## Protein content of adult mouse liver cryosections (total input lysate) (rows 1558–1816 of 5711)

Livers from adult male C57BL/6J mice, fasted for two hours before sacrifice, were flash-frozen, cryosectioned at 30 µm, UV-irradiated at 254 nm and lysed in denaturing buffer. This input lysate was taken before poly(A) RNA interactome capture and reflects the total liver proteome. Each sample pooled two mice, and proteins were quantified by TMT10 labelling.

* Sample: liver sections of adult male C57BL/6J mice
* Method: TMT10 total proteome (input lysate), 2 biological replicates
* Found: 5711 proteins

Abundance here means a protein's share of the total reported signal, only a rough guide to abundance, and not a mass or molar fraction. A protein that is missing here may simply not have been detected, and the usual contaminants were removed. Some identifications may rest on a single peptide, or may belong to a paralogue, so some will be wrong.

gene_name	accession	name	share (%)
Usp10	P52479	Ubiquitin carboxyl-terminal hydrolase 10	0.013
Kpna3	O35344	Importin subunit alpha-4	0.013
Ssfa2	A2AQD5	Sperm-specific antigen 2 homolog	0.013
Taok3	Q8BYC6	Serine/threonine-protein kinase TAO3	0.013
Ndufb11	O09111	NADH dehydrogenase [ubiquinone] 1 beta subcomplex subunit 11, mitochondrial	0.013
Nsun2	H3BKN0	tRNA (cytosine(34)-C(5))-methyltransferase	0.013
Ttr	P07309	Transthyretin	0.013
Cyp2c68	K7N6C2	Protein Cyp2c68	0.013
Mtap	Q9CQ65	S-methyl-5'-thioadenosine phosphorylase	0.013
Hspa1b	P17879	Heat shock 70 kDa protein 1B	0.013
Mprip	Q5SWZ5	Myosin phosphatase Rho-interacting protein	0.013
Mrps2	Q924T2	Small ribosomal subunit protein uS2m	0.013
Klkb1	P26262	Plasma kallikrein	0.013
Mtif2	Q91YJ5	Translation initiation factor IF-2, mitochondrial	0.013
Naca	P70670	Nascent polypeptide-associated complex subunit alpha, muscle-specific form	0.013
M6pr	P24668	Cation-dependent mannose-6-phosphate receptor	0.012
Lsr	Q99KG5	Lipolysis-stimulated lipoprotein receptor	0.012
Psmd7	A1L3B8	26S proteasome non-ATPase regulatory subunit 7	0.012
Dock1	Q8BUR4	Dedicator of cytokinesis protein 1	0.012
Cdc37	Q61081	Hsp90 co-chaperone Cdc37	0.012
Akr1e2	Q9DCT1	1,5-anhydro-D-fructose reductase	0.012
Plcl2	Q8K394	Inactive phospholipase C-like protein 2	0.012
Osbpl8	B9EJ86	Oxysterol-binding protein-related protein 8	0.012
Rdh11	Q9QYF1	Retinol dehydrogenase 11	0.012
Mgst1	E9QJW0	Microsomal glutathione S-transferase 1	0.012
Cul4b	A2A432	Cullin-4B	0.012
Iqsec1	E9PUA3	IQ motif and SEC7 domain-containing protein 1	0.012
Inpp5f	Q8CDA1	Phosphatidylinositide phosphatase SAC2	0.012
Sar1b	Q0VGU0	GTP-binding protein SAR1b	0.012
Slc16a1	P53986	Monocarboxylate transporter 1	0.012
Bmp3	A0A0G2JE75	Bone morphogenetic protein 3	0.012
Eif3j1	Q3UGC7	Eukaryotic translation initiation factor 3 subunit J-A	0.012
Fdft1	P53798	Squalene synthase	0.012
Nhsl2	B1AXH1	NHS-like protein 2	0.012
Pml	D3YXR5	Protein PML	0.012
Ebna1bp2	Q9D903	Probable rRNA-processing protein EBP2	0.012
Skic2	Q6NZR5	Superkiller complex protein 2	0.012
Abhd11	D3YYK0	Abhydrolase domain containing 11, isoform CRA_b	0.012
Pex5	D3Z600	Peroxisomal targeting signal 1 receptor	0.012
Htatsf1	Q8BGC0	17S U2 SnRNP complex component HTATSF1	0.012
Dcps	Q9DAR7	m7GpppX diphosphatase	0.012
Myo9b	E9PWZ6	Unconventional myosin-IXb	0.012
Mme	Q61391	Neprilysin	0.012
Uqcrq	Q9CQ69	Cytochrome b-c1 complex subunit 8	0.012
Cherp	G5E8I8	Calcium homeostasis endoplasmic reticulum protein	0.012
Pex11g	Q6P6M5	Peroxisomal membrane protein 11C	0.012
Nup205	A0A0J9YUD5	Protein Nup205	0.012
Copg2	A0A0M3HEQ7	Coatomer subunit gamma	0.012
Igf2r	Q07113	Cation-independent mannose-6-phosphate receptor	0.012
Cnpy3	Q9DAU1	Protein canopy homolog 3	0.012
Cyp3a44	Q9EQW4	Cytochrome P450, CYP3A	0.012
Urod	P70697	Uroporphyrinogen decarboxylase	0.012
Cert1	Q9EQG9	Ceramide transfer protein	0.012
Exoc8	Q6PGF7	Exocyst complex component 8	0.012
Smarca5	Q91ZW3	SWI/SNF-related matrix-associated actin-dependent regulator of chromatin subfamily A member 5	0.012
Gstt2	Q61133	Glutathione S-transferase theta-2	0.012
Amt	A2RSW6	Aminomethyltransferase	0.012
Ppp5c	F7BX26	Serine/threonine-protein phosphatase	0.012
Zfr	O88532	Zinc finger RNA-binding protein	0.012
Nup210	A0A0R4J1I6	Nuclear pore membrane glycoprotein 210	0.012
Cep170	H7BX26	Centrosomal protein of 170 kDa	0.012
Pdxdc1	A0A0R4J034	MCG129810, isoform CRA_c	0.012
Bphl	Q8R164	Serine hydrolase BPHL	0.012
Dbnl	Q62418	Drebrin-like protein	0.012
Rplp2	P99027	Large ribosomal subunit protein P2	0.012
Sigmar1	O55242	Sigma non-opioid intracellular receptor 1	0.012
Pura	P42669	Transcriptional activator protein Pur-alpha	0.012
Pde8b	E9PX38	Phosphodiesterase	0.012
Pex11b	Q9Z210	Peroxisomal membrane protein 11B	0.012
Rheb	Q540E6	GTP-binding protein Rheb	0.012
Pex11a	Q9Z211	Peroxisomal membrane protein 11A	0.012
Ppm1g	Q61074	Protein phosphatase 1G	0.012
Inpp1	P49442	Inositol polyphosphate 1-phosphatase	0.012
Rpl30	P62889	Large ribosomal subunit protein eL30	0.012
Scamp3	E9Q855	Secretory carrier-associated membrane protein 3	0.012
Srsf7	Q8BL97	Serine/arginine-rich splicing factor 7	0.012
Lpgat1	E9QL80	Acyl-CoA:lysophosphatidylglycerol acyltransferase 1	0.012
Bop1	P97452	Ribosome biogenesis protein BOP1	0.012
Tars2	Q3UQ84	Threonine--tRNA ligase, mitochondrial	0.012
Uap1l1	Q3TW96	UDP-N-acetylhexosamine pyrophosphorylase-like protein 1	0.012
Camsap1	A0A0A0MQE5	Calmodulin-regulated spectrin-associated protein 1	0.012
Lamc1	F8VQJ3	Laminin subunit gamma-1	0.012
Atl2	Q6PA06	Atlastin-2	0.012
Pik3c2a	F8VPL2	Phosphatidylinositol 4-phosphate 3-kinase C2 domain-containing subunit alpha	0.012
Tnpo3	Q6P2B1	Transportin-3	0.012
Cyp2a5	P20852	Cytochrome P450 2A5	0.012
Pkp4	Q68FH0	Plakophilin-4	0.012
Metap2	O08663	Methionine aminopeptidase 2	0.012
Ddx3y	Q62095	ATP-dependent RNA helicase DDX3Y	0.012
Cavin1	O54724	Caveolae-associated protein 1	0.012
Pitpna	J3QPW1	Phosphatidylinositol transfer protein alpha isoform	0.012
Scrib	Q80U72	Protein scribble homolog	0.012
Creld1	A8C1T7	Cysteine-rich with EGF-like domain protein 1	0.012
Acbd3	A0A0R4J079	Acyl-Coenzyme A binding domain containing 3, isoform CRA_b	0.012
Sec23b	Q9D662	Protein transport protein Sec23B	0.012
Vps13a	Q5H8C4	Intermembrane lipid transfer protein VPS13A	0.012
Ifih1	Q8R5F7	Interferon-induced helicase C domain-containing protein 1	0.012
Tmed5	A2RS96	Transmembrane emp24 domain-containing protein 5	0.012
Seh1l	Q8R2U0	Nucleoporin SEH1	0.012
Thoc2	B1AZI6	THO complex subunit 2	0.012
Sart1	Q9Z315	U4/U6.U5 tri-snRNP-associated protein 1	0.012
Ergic3	Q9CQE7	Endoplasmic reticulum-Golgi intermediate compartment protein 3	0.012
Psmc6	P62334	26S proteasome regulatory subunit 10B	0.012
Pcbd1	P61458	Pterin-4-alpha-carbinolamine dehydratase	0.012
C8b	Q8BH35	Complement component C8 beta chain	0.012
Cfdp1	O88271	Craniofacial development protein 1	0.012
Vps13d	B1ART1	Protein Vps13d	0.012
Abcf3	Q8K268	ATP-binding cassette sub-family F member 3	0.012
Htra2	Q9JIY5	Serine protease HTRA2, mitochondrial	0.012
Shank3	A0A0A0MQD5	SH3 and multiple ankyrin repeat domains protein 3	0.012
Pgam1	Q3U7Z6	Phosphoglycerate mutase	0.012
Pnn	O35691	Pinin	0.011
Agk	Q9ESW4	Acylglycerol kinase, mitochondrial	0.011
Phka1	A2AI87	Phosphorylase b kinase regulatory subunit alpha, skeletal muscle isoform	0.011
Cxadr	P97792	Coxsackievirus and adenovirus receptor homolog	0.011
Adtrp	A0A0R4J0W3	Androgen-dependent TFPI-regulating protein	0.011
Nhsl3	A2A7S8	NHS-like protein 3	0.011
Ugt1a6	Q64435	UDP-glucuronosyltransferase 1A6	0.011
Gpaa1	E9PW03	Glycosylphosphatidylinositol anchor attachment 1 protein	0.011
Hprt1	P00493	Hypoxanthine-guanine phosphoribosyltransferase	0.011
Rab2a	P53994	Ras-related protein Rab-2A	0.011
Ndufaf1	A0A0R4J081	Complex I intermediate-associated protein 30, mitochondrial	0.011
Zdhhc5	Q8VDZ4	Palmitoyltransferase ZDHHC5	0.011
Lipa	Q9Z0M5	Lysosomal acid lipase/cholesteryl ester hydrolase	0.011
Ssr2	A0A0A6YVZ1	Signal sequence receptor, beta, isoform CRA_b	0.011
Abcg2	A0A0R4J0B6	ATP-binding cassette sub-family G member 2	0.011
Adpgk	A0A0R4J064	ADP-dependent glucokinase	0.011
Ppp1r7	A0A087WRA7	Protein phosphatase 1 regulatory subunit 7	0.011
Clic4	Q543N5	Chloride intracellular channel protein	0.011
Impa1	Q924B0	Inositol (Myo)-1(Or 4)-monophosphatase 1	0.011
Ube2h	E9Q3U1	Ubiquitin-conjugating enzyme E2 H	0.011
Sepsecs	Q6P6M7	O-phosphoseryl-tRNA(Sec) selenium transferase	0.011
G3bp2	P97379	Ras GTPase-activating protein-binding protein 2	0.011
Snx9	Q91VH2	Sorting nexin-9	0.011
Akr1b10	G5E895	MCG142264, isoform CRA_b	0.011
Derl1	Q99J56	Derlin-1	0.011
Serpina1e	Q00898	Alpha-1-antitrypsin 1-5	0.011
Gimap4	Q99JY3	GTPase IMAP family member 4	0.011
Cmah	Q61419	Cytidine monophosphate-N-acetylneuraminic acid hydroxylase	0.011
Slc25a16	D3YVC9	Graves disease carrier protein homolog	0.011
Dip2b	Q3UH60	Disco-interacting protein 2 homolog B	0.011
Adi1	Q99JT9	Acireductone dioxygenase	0.011
Jak1	B1ASP2	Tyrosine-protein kinase	0.011
Prdx5	P99029	Peroxiredoxin-5, mitochondrial	0.011
Ece1	Q4PZA2	Endothelin-converting enzyme 1	0.011
Psmb4	P99026	Proteasome subunit beta type-4	0.011
Wbp11	Q923D5	WW domain-binding protein 11	0.011
Rab3gap2	A0A0A6YWM5	Rab3 GTPase-activating protein non-catalytic subunit	0.011
Nf1	Q04690	Neurofibromin	0.011
Usp15	Q8R5H1	Ubiquitin carboxyl-terminal hydrolase 15	0.011
Cyp2c50	Q91X77	Cytochrome P450 2C50	0.011
Nucks1	A0A087WRY3	Nuclear ubiquitous casein and cyclin-dependent kinase substrate 1	0.011
Tmed4	Q8R1V4	Transmembrane emp24 domain-containing protein 4	0.011
Svil	E9Q3Z5	Supervillin	0.011
Arpc4	P59999	Actin-related protein 2/3 complex subunit 4	0.011
Ubr3	F6QC57	E3 ubiquitin-protein ligase UBR3	0.011
Aimp2	Q8R010	Aminoacyl tRNA synthase complex-interacting multifunctional protein 2	0.011
Ndufs8	Q5M9P5	NADH dehydrogenase (Ubiquinone) Fe-S protein 8	0.011
Srsf6	Q3TWW8	Serine/arginine-rich splicing factor 6	0.011
Dgat1	Q54AA6	O-acyltransferase	0.011
Mrpl37	Q921S7	Large ribosomal subunit protein mL37	0.011
Selenbp1	P17563	Methanethiol oxidase	0.011
Arhgdib	Q61599	Rho GDP-dissociation inhibitor 2	0.011
Cox5a	P12787	Cytochrome c oxidase subunit 5A, mitochondrial	0.011
Gpam	Q61586	Glycerol-3-phosphate acyltransferase 1, mitochondrial	0.011
Sf3a3	Q58E59	Splicing factor 3A subunit 3	0.011
Setd3	Q91WC0	Actin-histidine N-methyltransferase	0.011
Urah	A0A0A0MQC3	5-hydroxyisourate hydrolase	0.011
Tm9sf4	Q8BH24	Transmembrane 9 superfamily member 4	0.011
Scfd1	Q8BRF7	Sec1 family domain-containing protein 1	0.011
Usp39	Q3TIX9	Ubiquitin carboxyl-terminal hydrolase 39	0.011
Safb2	Q80YR5	Scaffold attachment factor B2	0.011
Aamp	J3QN89	Protein Aamp	0.011
Denr	E9Q0G1	Density-regulated protein	0.011
Mecr	Q9DCS3	Enoyl-[acyl-carrier-protein] reductase, mitochondrial	0.011
Arf4	P61750	ADP-ribosylation factor 4	0.011
Nub1	A0A0G2JGQ4	NEDD8 ultimate buster 1	0.011
Pmm2	Q545N8	Phosphomannomutase	0.011
Zcchc6	E9PUA2	Terminal uridylyltransferase 7	0.011
Hibadh	Q99L13	3-hydroxyisobutyrate dehydrogenase, mitochondrial	0.011
Ndufa2	Q9CQ75	NADH dehydrogenase [ubiquinone] 1 alpha subcomplex subunit 2	0.011
Kif1b	Q60575	Kinesin-like protein KIF1B	0.011
Thop1	A0A0R4IZY0	Thimet oligopeptidase	0.011
Sec11a	D3YTS1	Signal peptidase complex catalytic subunit SEC11	0.011
Dtx3l	Q3UIR3	E3 ubiquitin-protein ligase DTX3L	0.011
Nhlrc2	B2RR26	NHL repeat containing 2	0.011
Vps45	P97390	Vacuolar protein sorting-associated protein 45	0.011
Lnpep	Q8C129	Leucyl-cystinyl aminopeptidase	0.011
Fth1	P09528	Ferritin heavy chain	0.011
Nup160	Q9Z0W3	Nuclear pore complex protein Nup160	0.011
Srsf11	E9Q6E5	Protein Srsf11	0.011
Ndufa12	Q7TMF3	NADH dehydrogenase [ubiquinone] 1 alpha subcomplex subunit 12	0.011
Tmem41b	Q8K1A5	Transmembrane protein 41B	0.011
D3YX79	D3YX79	Proteasome subunit alpha type	0.011
Uba6	Q8C7R4	Ubiquitin-like modifier-activating enzyme 6	0.011
Hdac6	Q9Z2V5	Protein deacetylase HDAC6	0.011
Gna11	P21278	Guanine nucleotide-binding protein subunit alpha-11	0.011
Stab2	E5RKF9	Scavenger receptor FEEL-2a	0.011
Aars2	Q14CH7	Alanine--tRNA ligase, mitochondrial	0.011
Gstm3	P19639	Glutathione S-transferase Mu 3	0.011
Itsn2	E9QNG1	Intersectin-2	0.011
Dek	Q7TNV0	Protein DEK	0.011
L3hypdh	Q9CXA2	Trans-L-3-hydroxyproline dehydratase	0.011
Rabggta	Q9JHK4	Geranylgeranyl transferase type-2 subunit alpha	0.011
Calb1	P12658	Calbindin	0.011
Gps1	A0A140LJB7	COP9 signalosome complex subunit 1	0.011
Naxd	J3QMM7	ATP-dependent (S)-NAD(P)H-hydrate dehydratase	0.011
Pm20d1	Q8C165	N-fatty-acyl-amino acid synthase/hydrolase PM20D1	0.011
Palld	Q9ET54	Palladin	0.011
Tuba4a	A0A0A0MQA5	Tubulin alpha-4A chain	0.011
Pqlc1	D3YYH5	PQ-loop repeat-containing protein 1	0.011
Tmem208	D3Z7S5	Transmembrane protein 208	0.011
Nat8f2	Q8CHQ9	N-acetyltransferase family 8 member 2	0.011
Slc7a2	E9QJY0	Cationic amino acid transporter 2	0.011
Txnl1	Q8CDN6	Thioredoxin-like protein 1	0.011
Acaa1a	Q921H8	3-ketoacyl-CoA thiolase A, peroxisomal	0.011
Serpina1a	A0A0A0MQA3	Alpha-1-antitrypsin 1-1	0.011
Smarca2	F2Z4A9	Probable global transcription activator SNF2L2	0.011
Gnl1	P36916	Guanine nucleotide-binding protein-like 1	0.011
Snx7	F6RSR4	Sorting nexin-7	0.011
Slc17a7	Q3TXX4	Vesicular glutamate transporter 1	0.011
Fau	P62862	Ubiquitin-like FUBI-ribosomal protein eS30 fusion protein	0.011
Chm	A2AD03	Rab proteins geranylgeranyltransferase component A 1	0.011
Mtus1	A0A0R4J1L9	Microtubule-associated tumor suppressor 1 homolog	0.011
Snta1	A2AKD7	Alpha-1-syntrophin	0.011
Csnk2a1	Q60737	Casein kinase II subunit alpha	0.011
Creld2	Q9CYA0	Protein disulfide isomerase Creld2	0.011
Pi4k2a	Q2TBE6	Phosphatidylinositol 4-kinase type 2-alpha	0.011
Dysf	A0A0N4SUJ2	Dysferlin	0.011
Hnrnpul1	Q8VDM6	Heterogeneous nuclear ribonucleoprotein U-like protein 1	0.011
Hgsnat	Q3UDW8	Heparan-alpha-glucosaminide N-acetyltransferase	0.011
Czib	A2A8E2	Protein 0610037L13Rik	0.01
Rbm8a	Q9CWZ3	RNA-binding protein 8A	0.01
Rps26	P62855	Small ribosomal subunit protein eS26	0.01
Cyp20a1	Q8BKE6	Cytochrome P450 20A1	0.01
Ptk2b	E9Q2A6	Protein-tyrosine kinase 2-beta	0.01
Rab24	P35290	Ras-related protein Rab-24	0.01
Htatip2	Q3U816	Oxidoreductase HTATIP2	0.01
Nudc	O35685	Nuclear migration protein nudC	0.01
Agrn	M0QWP1	Agrin	0.01
Cdk11b	P24788	Cyclin-dependent kinase 11B	0.01
Rdh10	Q8VCH7	Retinol dehydrogenase 10	0.01
Mrps31	Q61733	Small ribosomal subunit protein mS31	0.01
Casp6	O08738	Caspase-6	0.01
Mocs1	Q5RKZ7	Molybdenum cofactor biosynthesis protein 1	0.01
Smu1	Q3UKJ7	WD40 repeat-containing protein SMU1	0.01
Hebp1	A0A140T8J4	Heme binding protein 1	0.01
Cyfip1	Q7TMB8	Cytoplasmic FMR1-interacting protein 1	0.01
Dip2c	B2RQ71	Dip2c protein	0.01
Galnt2	Q6PB93	Polypeptide N-acetylgalactosaminyltransferase 2	0.01
Vps26b	Q8C0E2	Vacuolar protein sorting-associated protein 26B	0.01
Hip1r	Q9JKY5	Huntingtin-interacting protein 1-related protein	0.01
Serpinb6a	F8WIV2	Serpin B6	0.01
Maip1	Q8BHE8	m-AAA protease-interacting protein 1, mitochondrial	0.01
Rpl35	Q6ZWV7	Large ribosomal subunit protein uL29	0.01
Kank3	Q9Z1P7	KN motif and ankyrin repeat domain-containing protein 3	0.01
Tecpr1	Q80VP0	Tectonin beta-propeller repeat-containing protein 1	0.01
Lama2	Q60675	Laminin subunit alpha-2	0.01
Grin2b	G3X9V4	Glutamate receptor ionotropic, NMDA 2B	0.01